MDH2, Malate dehydrogenase in Chlamydomonas reinhardtii

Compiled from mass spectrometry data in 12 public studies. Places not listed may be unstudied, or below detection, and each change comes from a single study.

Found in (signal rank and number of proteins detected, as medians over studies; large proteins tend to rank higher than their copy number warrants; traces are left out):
  cultured cells: rank 83 of 1600 (8 studies, middle half 70 to 510)

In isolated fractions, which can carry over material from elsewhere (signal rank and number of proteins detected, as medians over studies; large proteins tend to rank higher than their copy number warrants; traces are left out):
  cultured cells, culture medium: rank 52 of 690 (1 study)
  cultured cells, thylakoids: rank 94 of 2200 (1 study)
  cultured cells, membranes: rank 100 of 1800 (1 study)
  cultured cells, extracellular vesicles: rank 130 of 1400 (1 study)
  cultured cells, mitochondria: rank 100 of 600 (1 study)